LVRN, laeverin in Sus scrofa [ENSSSCP00000015127.2]

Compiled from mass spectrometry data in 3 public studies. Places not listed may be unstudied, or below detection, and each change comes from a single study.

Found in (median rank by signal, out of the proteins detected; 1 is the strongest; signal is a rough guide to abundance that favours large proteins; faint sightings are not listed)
  pancreatic ductal organoids — rank 2400 of 8300 (1 study)
  longissimus dorsi muscle — rank 3200 of 5100 (1 study)
  lung — rank 3700 of 6100 (1 study)

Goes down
  6 months vs 0 months old, large-body Lijiang pigs [longissimus dorsi muscle of large-body Lijiang pigs]: 2.4-fold (n=3)
  6 months vs 0 months old, small-body Lijiang pigs [longissimus dorsi muscle of small-body Lijiang pigs]: 2.6-fold (n=3)